## Uncharacterized protein (TGGT1_213050) in Toxoplasma gondii

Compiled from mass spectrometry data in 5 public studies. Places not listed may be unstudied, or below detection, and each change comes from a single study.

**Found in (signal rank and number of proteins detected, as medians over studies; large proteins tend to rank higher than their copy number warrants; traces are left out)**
cultured cells  rank 860 of 2600 (1 study)
tachyzoites  rank 1600 of 4400 (3 studies, 1300 to 2100)

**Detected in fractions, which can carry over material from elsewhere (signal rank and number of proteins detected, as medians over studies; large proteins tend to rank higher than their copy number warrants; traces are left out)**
tachyzoites, secreted proteins  rank 130 of 610 (1 study)

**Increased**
Toxoplasma gondii GT1 tachyzoites purified from infected human foreskin fibroblast cultures | iron depletion (deferoxamine) vs control | 2.2-fold (n=3)